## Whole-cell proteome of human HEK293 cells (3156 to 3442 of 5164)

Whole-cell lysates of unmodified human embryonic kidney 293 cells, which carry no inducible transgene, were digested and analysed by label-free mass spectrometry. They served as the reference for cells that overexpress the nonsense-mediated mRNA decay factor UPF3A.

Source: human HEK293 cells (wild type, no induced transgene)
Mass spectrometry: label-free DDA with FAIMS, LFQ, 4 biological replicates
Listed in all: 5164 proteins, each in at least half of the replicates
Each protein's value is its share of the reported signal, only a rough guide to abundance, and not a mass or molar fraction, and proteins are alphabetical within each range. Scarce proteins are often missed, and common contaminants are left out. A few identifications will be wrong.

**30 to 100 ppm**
gene	description
AARSD1	Alanyl-tRNA editing protein Aarsd1
ABT1	Activator of basal transcription 1
ACYP1	Acylphosphatase-1
AFG2B	ATPase family gene 2 protein homolog B
AHCTF1	Protein ELYS
AHCYL2	Adenosylhomocysteinase 3
AIG1	Androgen-induced gene 1 protein
AKAP1	A-kinase anchor protein 1, mitochondrial
AKAP11	A-kinase anchor protein 11
ALG10B/ALG10	Dol-P-Glc:Glc(2)Man(9)GlcNAc(2)-PP-Dol alpha-1,2-glucosyltransferase
ANAPC2	Anaphase-promoting complex subunit 2
ANKRD52	Serine/threonine-protein phosphatase 6 regulatory ankyrin repeat subunit C
APOBEC3C	DNA dC->dU-editing enzyme APOBEC-3C
APP	Amyloid-beta precursor protein
ARG2	Arginase-2, mitochondrial
ARHGEF1	Rho guanine nucleotide exchange factor 1
ARHGEF6	Rho guanine nucleotide exchange factor 6
ARID1A	AT-rich interactive domain-containing protein 1A
ARL6	ADP-ribosylation factor-like protein 6
ARL8A	ADP-ribosylation factor-like protein 8A
ASB6	Ankyrin repeat and SOCS box protein 6
ASPH	Aspartyl/asparaginyl beta-hydroxylase
ATG3	Ubiquitin-like-conjugating enzyme ATG3
ATG7	Ubiquitin-like modifier-activating enzyme ATG7
ATM	Serine-protein kinase ATM
ATP1B1	Sodium/potassium-transporting ATPase subunit beta-1
B3GLCT	Beta-1,3-glucosyltransferase
BOD1L1	Biorientation of chromosomes in cell division protein 1-like 1
BPTF	Nucleosome-remodeling factor subunit BPTF
BSDC1	BSD domain-containing protein 1
C19orf47	Uncharacterized protein C19orf47
C1orf198	Uncharacterized protein C1orf198
CAVIN1	Caveolae-associated protein 1
CCDC22	Coiled-coil domain-containing protein 22
CCDC50	Coiled-coil domain-containing protein 50
CCDC59	Thyroid transcription factor 1-associated protein 26
CCDC97	Coiled-coil domain-containing protein 97
CCNH	Cyclin-H
CCZ1/CCZ1B	Vacuolar fusion protein CCZ1 homolog
CDK5	Cyclin-dependent kinase 5
CDKN2AIP	CDKN2A-interacting protein
CERT1	Ceramide transfer protein
CETN3	Centrin-3
CHD1L	Chromodomain-helicase-DNA-binding protein 1-like
CHD8	Chromodomain-helicase-DNA-binding protein 8
CHEK2	Serine/threonine-protein kinase Chk2
CHMP3	Charged multivesicular body protein 3
CHMP7	Charged multivesicular body protein 7
CHP1	Calcineurin B homologous protein 1
CHUK	Inhibitor of nuclear factor kappa-B kinase subunit alpha
CLGN	Calmegin
CNOT9	CCR4-NOT transcription complex subunit 9
COQ5	2-methoxy-6-polyprenyl-1,4-benzoquinol methylase, mitochondrial
CSNK1G2/CSNK1G1	Casein kinase I isoform gamma-2
CSTF2T	Cleavage stimulation factor subunit 2 tau variant
CTH	Cystathionine gamma-lyase
CTNNAL1	Alpha-catulin
CTR9	RNA polymerase-associated protein CTR9 homolog
CTTNBP2NL	CTTNBP2 N-terminal-like protein
CXADR	Coxsackievirus and adenovirus receptor
CYB5R1	NADH-cytochrome b5 reductase 1
CYP51A1	Lanosterol 14-alpha demethylase
DAXX	Death domain-associated protein 6
DCLK1	Serine/threonine-protein kinase DCLK1
DDB2	DNA damage-binding protein 2
DDHD2	Triacylglycerol hydrolase DDHD2
DDX49	Probable ATP-dependent RNA helicase DDX49
DDX55	ATP-dependent RNA helicase DDX55
DDX59	Probable ATP-dependent RNA helicase DDX59
DFFB	DNA fragmentation factor subunit beta
DMAP1	DNA methyltransferase 1-associated protein 1
DNAJC10	DnaJ homolog subfamily C member 10
DNAJC21	DnaJ homolog subfamily C member 21
DNM1	Dynamin-1
DOCK11	Dedicator of cytokinesis protein 11
DPYSL4	Dihydropyrimidinase-related protein 4
DUS3L	tRNA-dihydrouridine(47) synthase [NAD(P)(+)]-like
DUSP3	Dual specificity protein phosphatase 3
DYNLT1	Dynein light chain Tctex-type 1
EEF1AKMT4/EEF1AKMT4-ECE2	EEF1A lysine methyltransferase 4
EFL1	Elongation factor-like GTPase 1
EGFR	Epidermal growth factor receptor
EIF2D	Eukaryotic translation initiation factor 2D
ERCC4	DNA repair endonuclease XPF
ETNK1	Ethanolamine kinase 1
EXOC2	Exocyst complex component 2
EXOC6	Exocyst complex component 6
EXOC7	Exocyst complex component 7
FAH	Fumarylacetoacetase
FARP2	FERM, ARHGEF and pleckstrin domain-containing protein 2
FCHO2	F-BAR domain only protein 2
FOXK2	Forkhead box protein K2
GALNT3	Polypeptide N-acetylgalactosaminyltransferase 3
GCAT	2-amino-3-ketobutyrate coenzyme A ligase, mitochondrial
GEMIN6	Gem-associated protein 6
GMNN	Geminin
GMPPA	Mannose-1-phosphate guanylyltransferase regulatory subunit alpha
GNA13	Guanine nucleotide-binding protein subunit alpha-13
GNE	Bifunctional UDP-N-acetylglucosamine 2-epimerase/N-acetylmannosamine kinase
GOLGA3	Golgin subfamily A member 3
GPX4	Phospholipid hydroperoxide glutathione peroxidase GPX4
GSE1	Genetic suppressor element 1
GTF3C1	General transcription factor 3C polypeptide 1
GTF3C2	General transcription factor 3C polypeptide 2
GUK1	Guanylate kinase
GUSB	Beta-glucuronidase
HACL1	2-hydroxyacyl-CoA lyase 1
HAUS6	HAUS augmin-like complex subunit 6
HAX1	HCLS1-associated protein X-1
HDGFL3	Hepatoma-derived growth factor-related protein 3
HERC4	Probable E3 ubiquitin-protein ligase HERC4
HERC5	E3 ISG15--protein ligase HERC5
HLCS	Biotin--protein ligase
HLTF	Helicase-like transcription factor
HSD17B11	Estradiol 17-beta-dehydrogenase 11
HTT	Huntingtin
INTS7	Integrator complex subunit 7
IRAK1	Interleukin-1 receptor-associated kinase 1
ITGA2	Integrin alpha-2
KCT2	Keratinocyte-associated transmembrane protein 2
KDSR	3-ketodihydrosphingosine reductase
KIF13B	Kinesin-like protein KIF13B
KLHDC4	Kelch domain-containing protein 4
KLHL11	Kelch-like protein 11
KLHL15	Kelch-like protein 15
LCLAT1	Lysocardiolipin acyltransferase 1
LGALSL	Galectin-related protein
LMAN2L	VIP36-like protein
LNPEP	Leucyl-cystinyl aminopeptidase
LSG1	Large subunit GTPase 1 homolog
LZTFL1	Leucine zipper transcription factor-like protein 1
MAD2L2	Mitotic spindle assembly checkpoint protein MAD2B
MAP3K7	Mitogen-activated protein kinase kinase kinase 7
MAP7	Ensconsin
MAPT	Microtubule-associated protein tau
MARK3	MAP/microtubule affinity-regulating kinase 3
MBLAC2	Acyl-coenzyme A thioesterase MBLAC2
MECP2	Methyl-CpG-binding protein 2
MED24	Mediator of RNA polymerase II transcription subunit 24
MED27	Mediator of RNA polymerase II transcription subunit 27
METTL3	N(6)-adenosine-methyltransferase catalytic subunit METTL3
MFN2	Mitofusin-2
MICALL1	MICAL-like protein 1
MICU2	Calcium uptake protein 2, mitochondrial
MIF4GD	MIF4G domain-containing protein
MIPEP	Mitochondrial intermediate peptidase
MRPL13	Large ribosomal subunit protein uL13m
MRPL48	Large ribosomal subunit protein mL48
MRPS30	Large ribosomal subunit protein mL65
MSI2	RNA-binding protein Musashi homolog 2
MT-ND5	NADH-ubiquinone oxidoreductase chain 5
MTPN	Myotrophin
MTR	Methionine synthase
NAA16	N-alpha-acetyltransferase 16, NatA auxiliary subunit
NACC1	Nucleus accumbens-associated protein 1
NDUFB7	NADH dehydrogenase [ubiquinone] 1 beta subcomplex subunit 7
NEK3	Serine/threonine-protein kinase Nek3
NEK7	Serine/threonine-protein kinase Nek7
NFKBIB	NF-kappa-B inhibitor beta
NFXL1	NF-X1-type zinc finger protein NFXL1
NIPBL	Nipped-B-like protein
NIPSNAP3A	Protein NipSnap homolog 3A
NISCH	Nischarin
NPC2	NPC intracellular cholesterol transporter 2
NTPCR	Cancer-related nucleoside-triphosphatase
NUBPL	Iron-sulfur cluster transfer protein NUBPL
NUSAP1	Nucleolar and spindle-associated protein 1
OARD1	ADP-ribose glycohydrolase OARD1
OCIAD1	OCIA domain-containing protein 1
ORC6	Origin recognition complex subunit 6
OSBPL11	Oxysterol-binding protein-related protein 11
OSBPL3	Oxysterol-binding protein-related protein 3
OSBPL9	Oxysterol-binding protein-related protein 9
PALLD	Palladin
PAXIP1	PAX-interacting protein 1
PIGK	GPI-anchor transamidase
PIP4K2A	Phosphatidylinositol 5-phosphate 4-kinase type-2 alpha
PLOD3	Multifunctional procollagen lysine hydroxylase and glycosyltransferase LH3
POGZ	Pogo transposable element with ZNF domain
POLR2D	DNA-directed RNA polymerase II subunit RPB4
POLR2I	DNA-directed RNA polymerase II subunit RPB9
POLR3F	DNA-directed RNA polymerase III subunit RPC6
POLR3H	DNA-directed RNA polymerase III subunit RPC8
PPFIA1	Liprin-alpha-1
PPM1A	Protein phosphatase 1A
PPP2R5E	Serine/threonine-protein phosphatase 2A 56 kDa regulatory subunit epsilon isoform
PPP4R1	Serine/threonine-protein phosphatase 4 regulatory subunit 1
PTK2	Focal adhesion kinase 1
PTPN9	Tyrosine-protein phosphatase non-receptor type 9
PURB	Transcriptional regulator protein Pur-beta
QDPR	Dihydropteridine reductase
QTRT1	Queuine tRNA-ribosyltransferase catalytic subunit 1
RAB24	Ras-related protein Rab-24
RABGGTA	Geranylgeranyl transferase type-2 subunit alpha
RAD1	Cell cycle checkpoint protein RAD1
RAI14	Ankycorbin
RALGAPA1	Ral GTPase-activating protein subunit alpha-1
REEP2	Receptor expression-enhancing protein 2
RELCH	RAB11-binding protein RELCH
RFT1	Man(5)GlcNAc(2)-PP-dolichol translocation protein RFT1
RHOB	Rho-related GTP-binding protein RhoB
RING1	E3 ubiquitin-protein ligase RING1
RMND5A	E3 ubiquitin-protein transferase RMND5A
RPIA	Ribose-5-phosphate isomerase
RPS21	Small ribosomal subunit protein eS21
RRAGC/RRAGD	Ras-related GTP-binding protein C
RRP8	Ribosomal RNA-processing protein 8
RSRC1	Serine/Arginine-related protein 53
SCAF8	SR-related and CTD-associated factor 8
SCCPDH	Saccharopine dehydrogenase-like oxidoreductase
SCYL1	N-terminal kinase-like protein
SEL1L	Protein sel-1 homolog 1
SF3B4	Splicing factor 3B subunit 4
SFSWAP	Splicing factor, suppressor of white-apricot homolog
SFXN2	Sideroflexin-2
SHPK	Sedoheptulokinase
SIRT1	NAD-dependent protein deacetylase sirtuin-1
SLC27A4	Long-chain fatty acid transport protein 4
SLC4A7	Sodium bicarbonate cotransporter 3
SLC7A1	High affinity cationic amino acid transporter 1
SMAD5	Mothers against decapentaplegic homolog 5
SMARCAD1	SWI/SNF-related matrix-associated actin-dependent regulator of chromatin subfamily A containing DEAD/H box 1
SMARCD1	SWI/SNF-related matrix-associated actin-dependent regulator of chromatin subfamily D member 1
SMG9	Nonsense-mediated mRNA decay factor SMG9
SMYD5	Protein-lysine N-trimethyltransferase SMYD5
SPAG7	Sperm-associated antigen 7
SPC25	Kinetochore protein Spc25
SPRYD4	SPRY domain-containing protein 4
SPTLC2	Serine palmitoyltransferase 2
STAMBPL1	AMSH-like protease
STEEP1	STING ER exit protein
STK24	Serine/threonine-protein kinase 24
STK3	Serine/threonine-protein kinase 3
STX4	Syntaxin-4
STX5	Syntaxin-5
STXBP1	Syntaxin-binding protein 1
STXBP3	Syntaxin-binding protein 3
SUCLG2	Succinate--CoA ligase [GDP-forming] subunit beta, mitochondrial
TAB1	TGF-beta-activated kinase 1 and MAP3K7-binding protein 1
TAOK2	Serine/threonine-protein kinase TAO2
TARBP1	tRNA (guanosine(18)-2'-O)-methyltransferase TARBP1
TBC1D10B	TBC1 domain family member 10B
TBK1	Serine/threonine-protein kinase TBK1
THNSL1	Threonine synthase-like 1
TJP2	Tight junction protein 2
TLK2	Serine/threonine-protein kinase tousled-like 2
TMEM214	Transmembrane protein 214
TMTC3	Protein O-mannosyl-transferase TMTC3
TPBG	Trophoblast glycoprotein
TRABD	TraB domain-containing protein
TRAPPC13	Trafficking protein particle complex subunit 13
TRIM24	Transcription intermediary factor 1-alpha
TRIM26	Tripartite motif-containing protein 26
TRIP12	E3 ubiquitin-protein ligase TRIP12
TRMT5	tRNA (guanine(37)-N(1))-methyltransferase
TRNT1	CCA tRNA nucleotidyltransferase 1, mitochondrial
TTC19	Tetratricopeptide repeat protein 19, mitochondrial
TTC27	Tetratricopeptide repeat protein 27
TTK	Dual specificity protein kinase TTK
TUBB3	Tubulin beta-3 chain
TUT4	Terminal uridylyltransferase 4
TYSND1	Peroxisomal leader peptide-processing protease
UBAP2	Ubiquitin-associated protein 2
UFSP2	Ufm1-specific protease 2
UNC119	Protein unc-119 homolog A
USP36	Ubiquitin carboxyl-terminal hydrolase 36
USP8	Ubiquitin carboxyl-terminal hydrolase 8
UTP25	U3 small nucleolar RNA-associated protein 25 homolog
VARS2	Valine--tRNA ligase, mitochondrial
VASP	Vasodilator-stimulated phosphoprotein
VPS53	Vacuolar protein sorting-associated protein 53 homolog
VWA8	von Willebrand factor A domain-containing protein 8
WASF2	Actin-binding protein WASF2
WDFY1	WD repeat and FYVE domain-containing protein 1
WDR4	tRNA (guanine-N(7)-)-methyltransferase non-catalytic subunit WDR4
WDR62	WD repeat-containing protein 62
WRN	Bifunctional 3'-5' exonuclease/ATP-dependent helicase WRN
XPC	DNA repair protein complementing XP-C cells
YTHDC1	YTH domain-containing protein 1
YTHDF3	YTH domain-containing family protein 3
ZC3H4	Zinc finger CCCH domain-containing protein 4
ZCCHC8	Zinc finger CCHC domain-containing protein 8
ZFAND6	AN1-type zinc finger protein 6
ZMYM2	Zinc finger MYM-type protein 2
ZMYM3	Zinc finger MYM-type protein 3
ZNF460	Zinc finger protein 460
ZNHIT6	Box C/D snoRNA protein 1